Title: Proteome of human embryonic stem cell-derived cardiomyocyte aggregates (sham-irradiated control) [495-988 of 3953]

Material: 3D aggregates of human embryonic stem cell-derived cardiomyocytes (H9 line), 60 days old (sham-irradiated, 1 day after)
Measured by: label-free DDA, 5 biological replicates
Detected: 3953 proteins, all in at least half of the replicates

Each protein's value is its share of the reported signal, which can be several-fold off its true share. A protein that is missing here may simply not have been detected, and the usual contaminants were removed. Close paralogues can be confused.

RPL24; 0.04%
AK3; 0.04%
RPS6; 0.04%
GBE1; 0.04%
LAMB1; 0.04%
LARS1; 0.04%
XPNPEP1; 0.04%
AP2A1; 0.04%
PTK7; 0.039%
JUP; 0.039%
KHSRP; 0.039%
YWHAH; 0.039%
KCTD12; 0.039%
MAPRE1; 0.039%
DDOST; 0.039%
PSMC2; 0.039%
PSMD5; 0.039%
SLC25A12; 0.039%
SEC31A; 0.039%
LRRC47; 0.038%
H2BC20P; 0.038%
HSPE1; 0.038%
USO1; 0.038%
SORD; 0.038%
CRYZ; 0.038%
CDH2; 0.038%
TLN2; 0.038%
MTHFD1; 0.038%
TPT1; 0.038%
ECH1; 0.038%
GET3; 0.038%
EIF3C; 0.038%
RPS14; 0.038%
FABP5; 0.038%
SYNCRIP; 0.038%
IDH3B; 0.038%
RPL23; 0.038%
HUWE1; 0.037%
PTGIS; 0.037%
CRIP2; 0.037%
NSF; 0.037%
RPL18A; 0.037%
UGGT1; 0.037%
RPL31; 0.037%
GARS1; 0.037%
RRBP1; 0.037%
RPS16; 0.037%
VAT1; 0.037%
DECR1; 0.037%
RMDN3; 0.036%
OLA1; 0.036%
ALDH2; 0.036%
AP2B1; 0.036%
PSMA4; 0.036%
DHX15; 0.036%
MFGE8; 0.036%
CALD1; 0.036%
LMAN1; 0.036%
PTGES3; 0.036%
HNRNPR; 0.036%
ATXN10; 0.036%
CTNNA3; 0.036%
RPS20; 0.036%
SVIL; 0.036%
RPL13A; 0.036%
LAMC1; 0.036%
RPL17; 0.036%
NDUFS2; 0.035%
LGALS3BP; 0.035%
STAT3; 0.035%
NAE1; 0.035%
FAM162A; 0.035%
RPL27A; 0.035%
ARHGAP1; 0.035%
SEC23A; 0.035%
HYOU1; 0.035%
LRRC59; 0.035%
ARF4; 0.035%
SLC25A24; 0.035%
OPA1; 0.035%
SARS1; 0.035%
PSMC1; 0.035%
TUBB6; 0.035%
OTUB1; 0.035%
IPO7; 0.034%
EFTUD2; 0.034%
PSMC4; 0.034%
RPS17; 0.034%
CIRBP; 0.034%
EIF4A2; 0.034%
DCTN1; 0.034%
BLVRA; 0.034%
RPLP2; 0.034%
PYGM; 0.034%
GNAI2; 0.034%
TXNDC5; 0.034%
GALK1; 0.033%
RPL14; 0.033%
CHID1; 0.033%
SUCLG1; 0.033%
H1-10; 0.033%
GLG1; 0.033%
EEF1B2; 0.033%
PFKL; 0.033%
HNRNPUL1; 0.033%
RPL15; 0.033%
POSTN; 0.033%
RPL22; 0.033%
RUVBL1; 0.033%
RPL11; 0.032%
PSMB5; 0.032%
DDX39B; 0.032%
COL12A1; 0.032%
ATP2B4; 0.032%
DMD; 0.032%
VARS1; 0.032%
COX6C; 0.032%
EIF3B; 0.032%
KARS1; 0.032%
TES; 0.032%
PSAT1; 0.032%
QARS1; 0.032%
MAPK1; 0.032%
AHSA1; 0.032%
C4B; 0.032%
PAFAH1B1; 0.032%
DNM1L; 0.032%
TAGLN2; 0.032%
RTRAF; 0.031%
LMAN2; 0.031%
TNNC1; 0.031%
APOBEC2; 0.031%
PSMD13; 0.031%
EPB41L2; 0.031%
GCN1; 0.031%
EIF2S3; 0.031%
HNRNPC; 0.031%
DOCK11; 0.031%
RPL28; 0.031%
TPM4; 0.031%
GFPT1; 0.031%
CNP; 0.031%
PCBP2; 0.031%
COL1A2; 0.031%
CAPZA1; 0.03%
PPP3CA; 0.03%
COL6A1; 0.03%
PSMA2; 0.03%
SCRN1; 0.03%
COPB2; 0.03%
ATP5MF; 0.03%
ST13; 0.03%
ADD1; 0.03%
CRMP1; 0.03%
PABPC1; 0.03%
CDC42; 0.03%
SRSF2; 0.03%
KHDRBS1; 0.03%
SNRPD2; 0.03%
GSS; 0.03%
SERBP1; 0.03%
TNPO1; 0.03%
SERPINB9; 0.03%
UBE2I; 0.03%
PLIN3; 0.03%
ASS1; 0.03%
CPXM1; 0.03%
APEH; 0.029%
MYOZ2; 0.029%
IVD; 0.029%
EHD1; 0.029%
SFRP1; 0.029%
FARSB; 0.029%
RAB10; 0.029%
APMAP; 0.029%
AGL; 0.029%
ELAVL1; 0.029%
RCN1; 0.029%
CTNND1; 0.029%
STAM; 0.029%
CAPZA2; 0.029%
PAFAH1B2; 0.029%
MYL1; 0.029%
PSMC5; 0.029%
ANXA11; 0.028%
ATP5PD; 0.028%
PGRMC1; 0.028%
ARCN1; 0.028%
IGF2BP3; 0.028%
RPL19; 0.028%
PSMB3; 0.028%
ADPRHL1; 0.028%
PSMB2; 0.028%
ERP29; 0.028%
PGM3; 0.028%
SOD1; 0.028%
PSAP; 0.028%
PFAS; 0.028%
SRP14; 0.028%
HSDL2; 0.028%
QDPR; 0.027%
GLOD4; 0.027%
ASAH1; 0.027%
HNRNPH1; 0.027%
GART; 0.027%
ANXA8; 0.027%
XPO7; 0.027%
TMED10; 0.027%
CFL2; 0.027%
AGK; 0.027%
NAP1L4; 0.027%
PRMT1; 0.027%
ARL6IP5; 0.027%
BPNT1; 0.027%
TFRC; 0.027%
CTPS2; 0.027%
PDK1; 0.027%
GTF2I; 0.027%
ACADM; 0.027%
LUM; 0.027%
NPTN; 0.026%
RPS23; 0.026%
BLMH; 0.026%
CCAR2; 0.026%
SUCLG2; 0.026%
AKR7A2; 0.026%
SEC22B; 0.026%
SCARB2; 0.026%
RPS10; 0.026%
PSMB7; 0.026%
PCYOX1; 0.026%
TPP2; 0.026%
NAGK; 0.026%
PABPC4; 0.026%
STK39; 0.026%
PPP1R7; 0.026%
PLXNB2; 0.025%
OPLAH; 0.025%
SNTA1; 0.025%
ARPC1A; 0.025%
GPD1L; 0.025%
U2AF2; 0.025%
RPA1; 0.025%
SERPINF1; 0.025%
CYB5R1; 0.025%
UGDH; 0.025%
LAMA5; 0.025%
DDX5; 0.025%
SERPINB6; 0.025%
PDLIM1; 0.025%
UBA6; 0.025%
ACSF2; 0.025%
GNAS; 0.025%
PSMD10; 0.025%
SNX2; 0.025%
PRDX4; 0.025%
DEK; 0.025%
SCCPDH; 0.025%
NID2; 0.025%
BASP1; 0.025%
BTF3; 0.025%
ERO1A; 0.025%
CDC37; 0.025%
EIF2S1; 0.024%
PSMD7; 0.024%
CAD; 0.024%
PGLS; 0.024%
XRN2; 0.024%
HIBCH; 0.024%
PPP1CB; 0.024%
DBN1; 0.024%
ARPC4; 0.024%
PSMD6; 0.024%
SF3B3; 0.024%
RPL34; 0.024%
PRXL2A; 0.024%
PANK4; 0.024%
P4HA1; 0.024%
ACAD9; 0.024%
TSFM; 0.024%
CISD1; 0.024%
PLOD1; 0.024%
MYL6; 0.024%
EPB41L3; 0.023%
PPP5C; 0.023%
MRC2; 0.023%
FUBP1; 0.023%
CNN3; 0.023%
UBR4; 0.023%
FDPS; 0.023%
CRABP2; 0.023%
PCNA; 0.023%
LETM1; 0.023%
AP2A2; 0.023%
CPNE3; 0.023%
TARS1; 0.023%
PGM2; 0.023%
ABCF1; 0.023%
NIPSNAP1; 0.023%
LAP3; 0.023%
P3H1; 0.023%
TPR; 0.023%
RPS12; 0.023%
EIF3E; 0.023%
IMPA1; 0.023%
SEPTIN11; 0.023%
UBA3; 0.023%
SNRPB; 0.023%
TARDBP; 0.023%
SF3B1; 0.022%
PRPF19; 0.022%
EIF3L; 0.022%
ACOT9; 0.022%
GLRX3; 0.022%
SUPT16H; 0.022%
PXN; 0.022%
TNKS1BP1; 0.022%
DCTN2; 0.022%
TMPO; 0.022%
API5; 0.022%
PSMA5; 0.022%
EIF2S2; 0.022%
SRL; 0.022%
LONP1; 0.022%
NEXN; 0.022%
SNX5; 0.022%
EIF4A3; 0.022%
CNN1; 0.022%
EIF3H; 0.022%
COL6A6; 0.022%
CAV1; 0.022%
LANCL1; 0.022%
NUDC; 0.022%
UBA2; 0.022%
SRRT; 0.022%
ELP1; 0.022%
PODXL; 0.021%
MGST3; 0.021%
NDUFA4; 0.021%
SLMAP; 0.021%
STING1; 0.021%
EML4; 0.021%
UQCRQ; 0.021%
COPS4; 0.021%
FUS; 0.021%
ACAT2; 0.021%
PRCP; 0.021%
NDUFS3; 0.021%
DNAJA1; 0.021%
RPS24; 0.021%
ALYREF; 0.021%
ILK; 0.021%
ETFDH; 0.021%
SLC3A2; 0.021%
RPL35A; 0.021%
ACSL1; 0.021%
COPS5; 0.021%
LPP; 0.021%
UQCRFS1; 0.021%
COPS2; 0.02%
PLOD2; 0.02%
RAB2A; 0.02%
DDAH2; 0.02%
SEPTIN10; 0.02%
C21orf33; 0.02%
PGRMC2; 0.02%
SRSF6; 0.02%
TMEM65; 0.02%
PRMT5; 0.02%
FKBP9; 0.02%
TSN; 0.02%
MAT2A; 0.02%
ALDH3A2; 0.02%
PTGS1; 0.02%
SAR1A; 0.02%
NDUFV1; 0.02%
STAT1; 0.02%
MYDGF; 0.02%
SKP1; 0.02%
CD81; 0.02%
DPP3; 0.02%
BCAP31; 0.02%
SF3A2; 0.02%
RBM26; 0.02%
HIBADH; 0.02%
NIPSNAP3A; 0.02%
GNS; 0.02%
GSTK1; 0.02%
NHLRC2; 0.02%
G6PD; 0.02%
SMC3; 0.02%
RPS26; 0.019%
PITPNB; 0.019%
H1-2; 0.019%
MCAM; 0.019%
ADD3; 0.019%
PPA1; 0.019%
C1QBP; 0.019%
TBCA; 0.019%
AP2M1; 0.019%
PRKACA; 0.019%
MAGED2; 0.019%
SNRPD1; 0.019%
SNRPD3; 0.019%
MYH4; 0.019%
ROCK1; 0.019%
IFI16; 0.019%
VDAC3; 0.019%
MPI; 0.019%
MTDH; 0.019%
NME1; 0.019%
EIF3F; 0.019%
PSMD4; 0.019%
SPON1; 0.019%
COL6A2; 0.019%
EIF5; 0.019%
TOMM70; 0.019%
ETF1; 0.019%
PUF60; 0.018%
NT5C2; 0.018%
DCAF8; 0.018%
NDRG3; 0.018%
ABHD10; 0.018%
NCKAP1; 0.018%
DYNC1I2; 0.018%
RBM12; 0.018%
H2AZ2; 0.018%
GPD2; 0.018%
RAB21; 0.018%
HTRA1; 0.018%
PTGES2; 0.018%
SEC24C; 0.018%
YBX1; 0.018%
STRAP; 0.018%
EIF3M; 0.018%
RPL30; 0.018%
NELFB; 0.018%
PTGFRN; 0.018%
SLK; 0.018%
ARL3; 0.018%
ATP5MG; 0.018%
SNRNP70; 0.018%
NSFL1C; 0.018%
NDUFA9; 0.018%
SARNP; 0.018%
NUP54; 0.018%
SPTB; 0.018%
SEPTIN6; 0.018%
PRPH; 0.018%
PSMB4; 0.017%
EIF4G2; 0.017%
THBS1; 0.017%
HSPB2; 0.017%
RPL37A; 0.017%
H6PD; 0.017%
PTPA; 0.017%
GNB1; 0.017%
CBR1; 0.017%
CHD4; 0.017%
LEMD2; 0.017%
CYRIB; 0.017%
PDXK; 0.017%
PPA2; 0.017%
CMAS; 0.017%
ACTR1A; 0.017%
TRAP1; 0.017%
SLIT3; 0.017%
ADSS1; 0.017%
NUDT21; 0.017%
LAMA2; 0.017%
EIF4H; 0.017%
SNX6; 0.017%
HEXB; 0.017%
MYH11; 0.017%
PCCB; 0.017%
USP7; 0.017%
SRP72; 0.017%
PDCD4; 0.017%
ARVCF; 0.017%
PAK2; 0.017%
CPNE1; 0.017%
DNAJA2; 0.017%
AP1B1; 0.017%
LRRN4; 0.017%
TMOD1; 0.016%
SF3B2; 0.016%
BLVRB; 0.016%
G3BP1; 0.016%
CHMP4B; 0.016%
NANS; 0.016%
ERAP1; 0.016%
RPL32; 0.016%
MPST; 0.016%
FARSA; 0.016%